**Plasmodium falciparum Monocarboxylate transporter, putative (PF3D7_0926400)**

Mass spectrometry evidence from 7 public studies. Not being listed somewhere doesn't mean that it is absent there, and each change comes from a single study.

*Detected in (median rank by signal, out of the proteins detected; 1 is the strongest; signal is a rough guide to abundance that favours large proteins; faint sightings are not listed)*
  gametocytes; rank 670 of 4300 (1 study)
  cultured cells; rank 1100 of 3800 (2 studies, 950 to 1300)
  asexual blood stage (Plasmodium falciparum with Homo sapiens); rank 1600 of 5900 (1 study)
  cultured cells (Plasmodium falciparum with Homo sapiens); rank 1100 of 2500 (1 study)
  stage V gametocytes; rank 1400 of 2300 (1 study)

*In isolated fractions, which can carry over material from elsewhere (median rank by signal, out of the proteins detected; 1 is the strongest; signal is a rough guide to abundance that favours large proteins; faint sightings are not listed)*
  gametocytes, 25-35% sucrose fraction; rank 210 of 1600 (1 study)
  gametocytes, 45-60% sucrose fraction; rank 250 of 1700 (1 study)
  gametocytes, 35-45% sucrose fraction; rank 280 of 1700 (1 study)

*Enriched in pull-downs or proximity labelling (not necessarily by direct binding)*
  probe 1590 pull-down vs DMSO control — probe pull-downs from saponin-freed Plasmodium falciparum 3D7 blood-stage parasites — quantified only in probe 1590 (n=3)